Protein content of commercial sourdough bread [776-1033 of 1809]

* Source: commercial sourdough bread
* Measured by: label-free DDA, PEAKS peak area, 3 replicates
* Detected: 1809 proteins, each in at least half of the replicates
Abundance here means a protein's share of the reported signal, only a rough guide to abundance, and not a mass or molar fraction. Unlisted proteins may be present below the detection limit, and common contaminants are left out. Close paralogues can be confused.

| rank | symbol | name | matched species | abundance (ppm) |
| --- | --- | --- | --- | --- |
| 776 | CFC21_109079 | glycine--tRNA ligase | Triticum aestivum | 29 |
| 777 | CFC21_082884 | Ubiquitin-like domain-containing protein | Triticum aestivum | 28 |
| 778 | CAMPLR22A2D_LOCUS2370 | Genome assembly chromosome: II | Triticum aestivum | 28 |
| 779 | CFC21_080072 | Lysine--tRNA ligase | Triticum aestivum | 28 |
| 780 | CFC21_051736 | SHSP domain-containing protein | Triticum aestivum | 28 |
| 781 | HSP10 | 10 kDa heat shock protein, mitochondrial | Saccharomyces cerevisiae | 28 |
| 782 | CFC21_015926 | 30S ribosomal protein S4 chloroplastic | Triticum aestivum | 28 |
| 783 | CFC21_012799 | ADP-ribosylation factor | Triticum aestivum | 28 |
| 784 | CFC21_012359 | Guanosine nucleotide diphosphate dissociation inhibitor | Triticum aestivum | 28 |
| 785 | CFC21_035813 | Ribosomal eL28/Mak16 domain-containing protein | Triticum aestivum | 28 |
| 786 | CFC21_060642 | DNA/RNA-binding protein Alba-like domain-containing protein | Triticum aestivum | 28 |
| 787 | CFC21_069627 | SMP domain-containing protein | Triticum aestivum | 28 |
| 788 | GDH1 | NADP-specific glutamate dehydrogenase 1 | Saccharomyces cerevisiae | 27 |
| 789 | LOC123398603 | Protein phosphatase 2A structural subunit | Hordeum vulgare | 27 |
| 790 | CFC21_051585 | Coatomer subunit gamma | Triticum aestivum | 27 |
| 791 | CAM1 | Elongation factor 1-gamma 1 | Saccharomyces cerevisiae | 27 |
| 792 | WICANDRAFT_49544 | 40S ribosomal protein S23 | Wickerhamomyces anomalus | 27 |
| 793 | LOC123427909 | Predicted protein | Hordeum vulgare | 27 |
| 794 | CFC21_009544 | Nucleoside diphosphate kinase | Triticum aestivum | 27 |
| 795 | CFC21_050877 | Tetratricopeptide repeat protein 38 | Triticum aestivum | 27 |
| 796 | CFC21_051786 | VOC domain-containing protein | Triticum aestivum | 27 |
| 797 | RPP2A | Large ribosomal subunit protein P2A | Saccharomyces cerevisiae | 27 |
| 798 | CFC21_047562 | proline--tRNA ligase | Triticum aestivum | 27 |
| 799 | CFC21_009000 | Uncharacterized protein | Triticum aestivum | 27 |
| 800 | CFC21_038093 | S-formylglutathione hydrolase | Triticum aestivum | 27 |
| 801 | CFC21_007438 | Guanosine nucleotide diphosphate dissociation inhibitor | Triticum aestivum | 27 |
| 802 | LEU2 | 3-isopropylmalate dehydrogenase | Saccharomyces cerevisiae | 27 |
| 803 | CFC21_070116 | Sulfurtransferase | Triticum aestivum | 26 |
| 804 | CYS4 | Cystathionine beta-synthase | Saccharomyces cerevisiae | 26 |
| 805 | RPS31 | Ubiquitin-ribosomal protein eS31 fusion protein | Saccharomyces cerevisiae | 26 |
| 806 | LOC123442689 | Triosephosphate isomerase, cytosolic | Hordeum vulgare | 26 |
| 807 | CFC21_083911 | Uncharacterized protein | Triticum aestivum | 26 |
| 808 | CFC21_106408 | Sucrose:fructan 6-fructosyltransferase | Triticum aestivum | 26 |
| 809 | LOC123425349 | Predicted protein | Hordeum vulgare | 26 |
| 810 | Hsp90.2-D1 | Heat shock protein 90 | Triticum aestivum | 26 |
| 811 | CFC21_064986 | adenylate kinase | Triticum aestivum | 26 |
| 812 | LOC123395931 | FAD dependent oxidoreductase domain-containing protein | Hordeum vulgare | 26 |
| 813 | LOC123446778 | Predicted protein | Hordeum vulgare | 26 |
| 814 | CFC21_016442 | UspA domain-containing protein | Triticum aestivum | 26 |
| 815 | CFC21_092184 | Succinate-semialdehyde dehydrogenase | Triticum aestivum | 25 |
| 816 | CFC21_021450 | oxoglutarate dehydrogenase (succinyl-transferring) | Triticum aestivum | 25 |
| 817 | CFC21_016030 | Small ribosomal subunit protein uS2 | Triticum aestivum | 25 |
| 818 | LOC123402524 | Fibronectin type III-like domain-containing protein | Hordeum vulgare | 25 |
| 819 | CFC21_093634 | Fibronectin type III-like domain-containing protein | Triticum aestivum | 25 |
| 820 | PFY1 | Profilin | Saccharomyces cerevisiae | 25 |
| 821 | CFC21_048447 | Tubulin beta chain | Triticum aestivum | 25 |
| 822 | LOC123447161 | protein-synthesizing GTPase | Hordeum vulgare | 25 |
| 823 | TFS1 | Carboxypeptidase Y inhibitor | Saccharomyces cerevisiae | 25 |
| 824 | CFC21_108649 | AB hydrolase-1 domain-containing protein | Triticum aestivum | 25 |
| 825 | LOC123044889 | 2-oxoadipate dioxygenase/decarboxylase | Triticum aestivum | 25 |
| 826 | CFC21_087321 | 26S proteasome non-ATPase regulatory subunit 2 homolog | Triticum aestivum | 25 |
| 827 | CFC21_057163 | Non-specific lipid-transfer protein | Triticum aestivum | 25 |
| 828 | CTT1 | Catalase T | Saccharomyces cerevisiae | 25 |
| 829 | PIL1 | Sphingolipid long chain base-responsive protein PIL1 | Saccharomyces cerevisiae | 25 |
| 830 | PURA | Adenylosuccinate synthetase chloroplastic | Hordeum vulgare | 25 |
| 831 | LOC123431439 | Nascent polypeptide-associated complex subunit beta | Hordeum vulgare | 25 |
| 832 | CFC21_022777 | Importin N-terminal domain-containing protein | Triticum aestivum | 25 |
| 833 | CFC21_101604 | 3-oxoacyl-[acyl-carrier-protein] synthase | Triticum aestivum | 25 |
| 834 | CFC21_052455 | CCT-theta | Triticum aestivum | 25 |
| 835 | CFC21_023613 | Ketoreductase domain-containing protein | Triticum aestivum | 25 |
| 836 | ADE17 | Bifunctional purine biosynthesis protein ADE17 | Saccharomyces cerevisiae | 25 |
| 837 | SES1 | Serine--tRNA ligase, cytoplasmic | Saccharomyces cerevisiae | 24 |
| 838 | HOM2 | Aspartate-semialdehyde dehydrogenase | Saccharomyces cerevisiae | 24 |
| 839 | RPS10A | Small ribosomal subunit protein eS10A | Saccharomyces cerevisiae | 24 |
| 840 | CFC21_084962 | Cytochrome b5 heme-binding domain-containing protein | Triticum aestivum | 24 |
| 841 | CFC21_008971 | J domain-containing protein | Triticum aestivum | 24 |
| 842 | LOC123046929 | Alpha-galactosidase | Triticum aestivum | 24 |
| 843 | CFC21_087119 | Proteasome subunit alpha type | Triticum aestivum | 24 |
| 844 | CCP1 | Cytochrome c peroxidase, mitochondrial | Saccharomyces cerevisiae | 24 |
| 845 | CFC21_074055 | 40S ribosomal protein S15 | Triticum aestivum | 23 |
| 846 | CFC21_017210 | Uncharacterized protein | Triticum aestivum | 23 |
| 847 | COR1 | Cytochrome b-c1 complex subunit 1, mitochondrial | Saccharomyces cerevisiae | 23 |
| 848 | RPL32 | Large ribosomal subunit protein eL32 | Saccharomyces cerevisiae | 23 |
| 849 | CFC21_074446 | rRNA N-glycosylase | Triticum aestivum | 23 |
| 850 | CFC21_073021 | CCT-beta | Triticum aestivum | 23 |
| 851 | CFC21_026162 | Plant antimicrobial peptide domain-containing protein | Triticum aestivum | 23 |
| 852 | LOC123443683 | DEAD-box ATP-dependent RNA helicase 56 | Hordeum vulgare | 23 |
| 853 | AGA.7 | Glucose-1-phosphate adenylyltransferase large subunit, chloroplastic/amyloplastic | Triticum aestivum | 23 |
| 854 | hbsU | DNA-binding protein HU | Lactiplantibacillus plantarum | 23 |
| 855 | LOC123409985 | Pyruvate dehydrogenase E1 component subunit beta | Hordeum vulgare | 23 |
| 856 | LOC123061550 | acylaminoacyl-peptidase | Triticum aestivum | 23 |
| 857 | LOC123145007 | Uncharacterized protein | Triticum aestivum | 23 |
| 858 | CFC21_069600 | Thaumatin-like protein | Triticum aestivum | 23 |
| 859 | CFC21_006877 | Ubiquitin-like protein | Triticum aestivum | 22 |
| 860 | ss3 | Sucrose synthase | Hordeum vulgare | 22 |
| 861 | CFC21_020406 | Clathrin light chain | Triticum aestivum | 22 |
| 862 | LOC123410358 | Sucrose:fructan 6-fructosyltransferase | Hordeum vulgare | 22 |
| 863 | CFC21_042003 | Phytocyanin domain-containing protein | Triticum aestivum | 22 |
| 864 | CFC21_108142 | Alpha/beta hydrolase fold-3 domain-containing protein | Triticum aestivum | 22 |
| 865 | LOC123447906 | Nucleoside diphosphate kinase | Hordeum vulgare | 22 |
| 866 | A0A3B6INL0 | CBS domain-containing protein | Triticum aestivum | 22 |
| 867 | CFC21_023868 | NADH:flavin oxidoreductase/NADH oxidase N-terminal domain-containing protein | Triticum aestivum | 22 |
| 868 | CFC21_096045 | Profilin | Triticum aestivum | 22 |
| 869 | ERG20 | Farnesyl pyrophosphate synthase | Saccharomyces cerevisiae | 22 |
| 870 | AHP1 | Peroxiredoxin AHP1 | Saccharomyces cerevisiae | 22 |
| 871 | CFC21_105563 | Purple acid phosphatase | Triticum aestivum | 22 |
| 872 | CAMPLR22A2D_LOCUS4271 | coproporphyrinogen oxidase | Triticum aestivum | 21 |
| 873 | CFC21_047251 | carbamoyl-phosphate synthase (glutamine-hydrolyzing) | Triticum aestivum | 21 |
| 874 | PHO3 | Constitutive acid phosphatase | Saccharomyces cerevisiae | 21 |
| 875 | VMA1 | V-type proton ATPase catalytic subunit A | Saccharomyces cerevisiae | 21 |
| 876 | LOC123442514 | Eukaryotic translation initiation factor 3 subunit A | Hordeum vulgare | 21 |
| 877 | CFC21_058254 | VWFA domain-containing protein | Triticum aestivum | 21 |
| 878 | CFC21_108531 | ADP/ATP translocase | Triticum aestivum | 21 |
| 879 | LOC123427040 | MI domain-containing protein | Hordeum vulgare | 21 |
| 880 | RPL3 | Ribosomal protein L3 | Triticum aestivum | 21 |
| 881 | EIF6 | Eukaryotic translation initiation factor 6 | Hordeum vulgare | 21 |
| 882 | CFC21_058065 | Bacterial surface antigen (D15) domain-containing protein | Triticum aestivum | 21 |
| 883 | LOC123112174 | Aminotransferase class I/classII domain-containing protein | Triticum aestivum | 21 |
| 884 | CFC21_026719 | 3-isopropylmalate dehydrogenase | Triticum aestivum | 21 |
| 885 | HBT1 | Protein HBT1 | Saccharomyces cerevisiae | 21 |
| 886 | TEF4 | Elongation factor 1-gamma 2 | Saccharomyces cerevisiae | 21 |
| 887 | CFC21_036299 | glutathione transferase | Triticum aestivum | 21 |
| 888 | LOC123448865 | malate dehydrogenase | Hordeum vulgare | 21 |
| 889 | A0A3B6QC70 | Uncharacterized protein | Triticum aestivum | 21 |
| 890 | CFC21_029865 | Enoyl reductase (ER) domain-containing protein | Triticum aestivum | 21 |
| 891 | CFC21_061153 | Non-specific lipid-transfer protein | Triticum aestivum | 21 |
| 892 | LOC123087101 | Glutamine synthetase | Triticum aestivum | 21 |
| 893 | GRX2 | Glutaredoxin-2 | Saccharomyces cerevisiae | 20 |
| 894 | PFK2 | ATP-dependent 6-phosphofructokinase subunit beta | Saccharomyces cerevisiae | 20 |
| 895 | CFC21_062779 | Phosphoserine aminotransferase | Triticum aestivum | 20 |
| 896 | ZFN1 | Zinc finger protein | Triticum aestivum | 20 |
| 897 | CFC21_094224 | Cytosol aminopeptidase domain-containing protein | Triticum aestivum | 20 |
| 898 | LOC123437501 | Uncharacterized protein | Hordeum vulgare | 20 |
| 899 | CFC21_030053 | Large ribosomal subunit protein uL18 C-terminal eukaryotes domain-containing protein | Triticum aestivum | 20 |
| 900 | OM45 | Mitochondrial outer membrane protein OM45 | Saccharomyces cerevisiae | 20 |
| 901 | TRX2 | Thioredoxin-2 | Saccharomyces cerevisiae | 20 |
| 902 | NPL3 | Serine/arginine (SR)-type shuttling mRNA binding protein NPL3 | Saccharomyces cerevisiae | 20 |
| 903 | CFC21_060692 | dihydrolipoyllysine-residue succinyltransferase | Triticum aestivum | 20 |
| 904 | CFC21_072045 | Histidine kinase/HSP90-like ATPase domain-containing protein | Triticum aestivum | 20 |
| 905 | LOC123426997 | Amine oxidase | Hordeum vulgare | 20 |
| 906 | CFC21_099518 | Fe2OG dioxygenase domain-containing protein | Triticum aestivum | 20 |
| 907 | TaCQsd1 | alanine transaminase | Triticum aestivum | 20 |
| 908 | LOC100415839 | Heat shock 70 kDa protein mitochondrial | Triticum aestivum | 20 |
| 909 | CFC21_098653 | T-complex protein 1 subunit epsilon | Triticum aestivum | 20 |
| 910 | hinb-1 | Hordoindoline b-1 | Hordeum vulgare | 20 |
| 911 | ldhD | D-lactate dehydrogenase | Lactiplantibacillus plantarum | 20 |
| 912 | CAMPLR22A2D_LOCUS1484 | 4-alpha-glucanotransferase | Triticum aestivum | 20 |
| 913 | CFC21_041054 | 26s proteasome non-ATPase regulatory subunit | Triticum aestivum | 20 |
| 914 | LOC123402720 | Non-haem dioxygenase N-terminal domain-containing protein | Hordeum vulgare | 20 |
| 915 | CFC21_111861 | chitinase | Triticum aestivum | 19 |
| 916 | CFC21_017203 | oxoglutarate dehydrogenase (succinyl-transferring) | Triticum aestivum | 19 |
| 917 | P30570 | EC protein III | Triticum aestivum | 19 |
| 918 | LOC123452928 | Mitochondrial Rho GTPase | Hordeum vulgare | 19 |
| 919 | CFC21_025321 | Bifunctional inhibitor/plant lipid transfer protein/seed storage helical domain-containing protein | Triticum aestivum | 19 |
| 920 | KGD2 | Dihydrolipoyllysine-residue succinyltransferase component of 2-oxoglutarate dehydrogenase complex, mitochondrial | Saccharomyces cerevisiae | 19 |
| 921 | LOC123051635 | Branched-chain-amino-acid aminotransferase | Triticum aestivum | 19 |
| 922 | LAT1 | Dihydrolipoyllysine-residue acetyltransferase component of pyruvate dehydrogenase complex, mitochondrial | Saccharomyces cerevisiae | 19 |
| 923 | LYS12 | Homoisocitrate dehydrogenase, mitochondrial | Saccharomyces cerevisiae | 19 |
| 924 | CFC21_061418 | Low-temperature-induced 65 kDa protein | Triticum aestivum | 19 |
| 925 | LOC123087095 | NADH dehydrogenase [ubiquinone] iron-sulfur protein 1 mitochondrial | Triticum aestivum | 19 |
| 926 | CFC21_050069 | Pyrroline-5-carboxylate reductase | Triticum aestivum | 19 |
| 927 | CFC21_109270 | Uncharacterized protein | Triticum aestivum | 19 |
| 928 | LOC123145014 | tripeptidyl-peptidase II | Triticum aestivum | 19 |
| 929 | LOC123103069 | EF-hand domain-containing protein | Triticum aestivum | 19 |
| 930 | CFC21_046895 | GTP-binding protein SAR1A | Triticum aestivum | 19 |
| 931 | LOC123157118 | Cytochrome c domain-containing protein | Triticum aestivum | 19 |
| 932 | CFC21_046565 | DJ-1/PfpI domain-containing protein | Triticum aestivum | 19 |
| 933 | IDH1 | Isocitrate dehydrogenase [NAD] subunit 1, mitochondrial | Saccharomyces cerevisiae | 19 |
| 934 | CFC21_056921 | Peptidase A1 domain-containing protein | Triticum aestivum | 19 |
| 935 | MET3 | Sulfate adenylyltransferase | Saccharomyces cerevisiae | 19 |
| 936 | FDH1 | Formate dehydrogenase 1 | Saccharomyces cerevisiae | 19 |
| 937 | LOC123428033 | Predicted protein | Hordeum vulgare | 18 |
| 938 | CFC21_080232 | RNA helicase | Triticum aestivum | 18 |
| 939 | CFC21_089091 | Aldehyde dehydrogenase domain-containing protein | Triticum aestivum | 18 |
| 940 | CFC21_060290 | Germin-like protein | Triticum aestivum | 18 |
| 941 | CFC21_038415 | Peroxidase | Triticum aestivum | 18 |
| 942 | CFC21_092756 | Osmotin-like protein | Triticum aestivum | 18 |
| 943 | CFC21_052323 | Protein transport protein SEC23 | Triticum aestivum | 18 |
| 944 | LOC123452577 | Glutathione S-transferase | Hordeum vulgare | 18 |
| 945 | LPD1 | Dihydrolipoyl dehydrogenase, mitochondrial | Saccharomyces cerevisiae | 18 |
| 946 | LOC123407287 | glutamate-1-semialdehyde 2 1-aminomutase | Hordeum vulgare | 18 |
| 947 | BAT1 | Branched-chain-amino-acid aminotransferase, mitochondrial | Saccharomyces cerevisiae | 18 |
| 948 | RPL15A | Large ribosomal subunit protein eL15A | Saccharomyces cerevisiae | 18 |
| 949 | LOC123450020 | Alanine--tRNA ligase | Hordeum vulgare | 18 |
| 950 | CFC21_059012 | Enoyl reductase (ER) domain-containing protein | Triticum aestivum | 18 |
| 951 | CFC21_047998 | Uncharacterized protein | Triticum aestivum | 18 |
| 952 | LOC123443916 | Neutral ceramidase | Hordeum vulgare | 18 |
| 953 | CFC21_085027 | Aspartate aminotransferase | Triticum aestivum | 18 |
| 954 | LOC123409676 | Predicted protein | Hordeum vulgare | 18 |
| 955 | CFC21_040284 | Protein MEMO1 | Triticum aestivum | 18 |
| 956 | THI20 | Hydroxymethylpyrimidine/phosphomethylpyrimidine kinase THI20 | Saccharomyces cerevisiae | 18 |
| 957 | MBF1 | Multiprotein-bridging factor 1 | Saccharomyces cerevisiae | 17 |
| 958 | CFC21_044258 | Protein disulfide-isomerase | Triticum aestivum | 17 |
| 959 | A0A3B5ZRK2 | lactoylglutathione lyase | Triticum aestivum | 17 |
| 960 | LOC542785 | 14-3-3 domain-containing protein | Triticum aestivum | 17 |
| 961 | HXK5 | Phosphotransferase | Hordeum vulgare | 17 |
| 962 | eIF3g | Eukaryotic translation initiation factor 3 subunit G | Triticum aestivum | 17 |
| 963 | PRX1 | Peroxiredoxin PRX1, mitochondrial | Saccharomyces cerevisiae | 17 |
| 964 | CFC21_103994 | adenylate kinase | Triticum aestivum | 17 |
| 965 | LOC123086285 | Alanine--tRNA ligase | Triticum aestivum | 17 |
| 966 | CFC21_053488 | eRF1 domain-containing protein | Triticum aestivum | 17 |
| 967 | CFC21_109842 | Reticulon-like protein | Triticum aestivum | 17 |
| 968 | NRX1-2DL | Nucleoredoxin | Triticum aestivum | 17 |
| 969 | LOC123401205 | T-complex protein 1 subunit eta | Hordeum vulgare | 17 |
| 970 | CFC21_078513 | GRAM domain-containing protein | Triticum aestivum | 17 |
| 971 | LOC123399784 | Proteasome subunit alpha type | Hordeum vulgare | 17 |
| 972 | LOC123449400 | Predicted protein | Hordeum vulgare | 17 |
| 973 | A0A3B6NXQ9 | NADP-dependent oxidoreductase domain-containing protein | Triticum aestivum | 17 |
| 974 | LOC123087593 | Nascent polypeptide-associated complex subunit beta | Triticum aestivum | 16 |
| 975 | CFC21_097289 | Damage-control phosphatase ARMT1-like metal-binding domain-containing protein | Triticum aestivum | 16 |
| 976 | CFC21_058425 | methionine--tRNA ligase | Triticum aestivum | 16 |
| 977 | LOC123187500 | Glucose-6-phosphate isomerase | Triticum aestivum | 16 |
| 978 | CAMPLR22A2D_LOCUS123 | Genome assembly chromosome: II | Triticum aestivum | 16 |
| 979 | CFC21_099240 | Dolichyl-diphosphooligosaccharide--protein glycosyltransferase 48 kDa subunit | Triticum aestivum | 16 |
| 980 | CFC21_084847 | Ribosomal protein L35A | Triticum aestivum | 16 |
| 981 | LOC123410516 | Bifunctional inhibitor/plant lipid transfer protein/seed storage helical domain-containing protein | Hordeum vulgare | 16 |
| 982 | LOC123449309 | methionine--tRNA ligase | Hordeum vulgare | 16 |
| 983 | PYC2 | Pyruvate carboxylase 2 | Saccharomyces cerevisiae | 16 |
| 984 | LOC123079048 | Malic enzyme | Triticum aestivum | 16 |
| 985 | pyk | Pyruvate kinase | Lactiplantibacillus plantarum | 16 |
| 986 | CFC21_098424 | HMA domain-containing protein | Triticum aestivum | 16 |
| 987 | A0A8I6X7G9 | Cysteine synthase | Hordeum vulgare | 16 |
| 988 | LOC123398418 | formate--tetrahydrofolate ligase | Hordeum vulgare | 16 |
| 989 | CFC21_083100 | S-adenosylmethionine synthase | Triticum aestivum | 16 |
| 990 | CFC21_014154 | Hyaluronan/mRNA-binding protein domain-containing protein | Triticum aestivum | 16 |
| 991 | CFC21_046721 | Uncharacterized protein | Triticum aestivum | 16 |
| 992 | A0A8I6YFU0 | ATP-dependent RNA helicase | Hordeum vulgare | 16 |
| 993 | CFC21_047578 | Ribokinase | Triticum aestivum | 16 |
| 994 | CFC21_034561 | NADH-cytochrome b5 reductase | Triticum aestivum | 16 |
| 995 | LOC123443749 | Protein ROOT HAIR DEFECTIVE 3 homolog | Hordeum vulgare | 16 |
| 996 | LOC123137891 | Methyltransferase type 11 domain-containing protein | Triticum aestivum | 16 |
| 997 | CFC21_063093 | Chaperonin CPN60-2 mitochondrial | Triticum aestivum | 16 |
| 998 | CFC21_024529 | Armadillo-like repeats domain-containing protein | Triticum aestivum | 16 |
| 999 | CFC21_041099 | Uncharacterized protein | Triticum aestivum | 16 |
| 1000 | CFC21_063026 | Phytoene dehydrogenase | Triticum aestivum | 16 |
| 1001 | CFC21_079311 | Dehydrin | Triticum aestivum | 16 |
| 1002 | CFC21_108797 | 20 kDa chaperonin, chloroplastic | Triticum aestivum | 16 |
| 1003 | LOC123403449 | Predicted protein | Hordeum vulgare | 16 |
| 1004 | GUK1 | Guanylate kinase | Saccharomyces cerevisiae | 16 |
| 1005 | LOC123445689 | UspA domain-containing protein | Hordeum vulgare | 16 |
| 1006 | ARC1 | tRNA-aminoacylation cofactor ARC1 | Saccharomyces cerevisiae | 16 |
| 1007 | CFC21_048131 | Nucleobase-ascorbate transporter 2 | Triticum aestivum | 16 |
| 1008 | RNR2 | Ribonucleoside-diphosphate reductase small chain 1 | Saccharomyces cerevisiae | 16 |
| 1009 | LOC123411428 | Bifunctional inhibitor/plant lipid transfer protein/seed storage helical domain-containing protein | Hordeum vulgare | 16 |
| 1010 | PNC1 | Nicotinamidase | Saccharomyces cerevisiae | 15 |
| 1011 | CFC21_083806 | STI1 domain-containing protein | Triticum aestivum | 15 |
| 1012 | LOC123445016 | Fructose-bisphosphate aldolase | Hordeum vulgare | 15 |
| 1013 | LOC123428270 | Superoxide dismutase | Hordeum vulgare | 15 |
| 1014 | BMH1 | Protein BMH1 | Saccharomyces cerevisiae | 15 |
| 1015 | LOC123120564 | Tonoplast intrinsic protein | Triticum aestivum | 15 |
| 1016 | CFC21_070362 | Uncharacterized protein | Triticum aestivum | 15 |
| 1017 | CFC21_061022 | Uncharacterized protein | Triticum aestivum | 15 |
| 1018 | rpmC | Large ribosomal subunit protein uL29 | Lactiplantibacillus plantarum | 15 |
| 1019 | LOC123069208 | Malate dehydrogenase | Triticum aestivum | 15 |
| 1020 | CFC21_109429 | TMPIT-like protein | Triticum aestivum | 15 |
| 1021 | CFC21_062166 | SHSP domain-containing protein | Triticum aestivum | 15 |
| 1022 | CFC21_097893 | RRM domain-containing protein | Triticum aestivum | 15 |
| 1023 | CFC21_068418 | Phytocyanin domain-containing protein | Triticum aestivum | 15 |
| 1024 | ILV2 | Acetolactate synthase catalytic subunit, mitochondrial | Saccharomyces cerevisiae | 15 |
| 1025 | LOC123060546 | Phospholipase D | Triticum aestivum | 15 |
| 1026 | ILV6 | Acetolactate synthase small subunit, mitochondrial | Saccharomyces cerevisiae | 15 |
| 1027 | CAMPLR22A2D_LOCUS2746 | peptidylprolyl isomerase | Triticum aestivum | 15 |
| 1028 | LOC123426534 | Predicted protein | Hordeum vulgare | 14 |
| 1029 | CFC21_075080 | NAD-dependent epimerase/dehydratase domain-containing protein | Triticum aestivum | 14 |
| 1030 | LOC123402233 | Uncharacterized protein | Hordeum vulgare | 14 |
| 1031 | SAM2 | S-adenosylmethionine synthase 2 | Saccharomyces cerevisiae | 14 |
| 1032 | LOC123427605 | Uncharacterized protein | Hordeum vulgare | 14 |
| 1033 | CFC21_057374 | UDP-arabinopyranose mutase | Triticum aestivum | 14 |